Triose phosphate isomerase5 (LOC100280823), Zea mays

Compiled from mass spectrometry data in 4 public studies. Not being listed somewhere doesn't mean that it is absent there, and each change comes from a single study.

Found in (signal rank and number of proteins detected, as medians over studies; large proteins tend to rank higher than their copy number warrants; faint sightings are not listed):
leaf  rank 300 of 1500 (1 study)
embryo  rank 380 of 1700 (1 study)
root  rank 550 of 1000 (3 studies, 140 to 850)
callus  rank 720 of 1400 (1 study)

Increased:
callus induced from mature embryo (one month) vs mature embryo [callus induced in culture from mature zygotic embryos of maize Tuxpeño VS-535 vs mature zygotic embryos of maize Tuxpeño VS-535]: 1.6x (n=3)

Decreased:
callus induced from immature embryo (one month) vs immature embryo [callus induced in culture from immature zygotic embryos of maize Tuxpeño VS-535 vs immature zygotic embryos of maize Tuxpeño VS-535]: 1.9x (n=3)
mature embryo vs immature embryo [mature zygotic embryos of maize Tuxpeño VS-535 vs immature zygotic embryos of maize Tuxpeño VS-535]: 2x (n=3)
PEG osmotic stress vs control in tolerant line [leaves of popcorn maize seedlings of the osmotic-tolerant inbred line 1824-2]: 3.8x (n=3)
PEG osmotic stress vs control in sensitive line [leaves of popcorn maize seedlings of the osmotic-sensitive inbred line 1877-3]: 3.2x (n=3)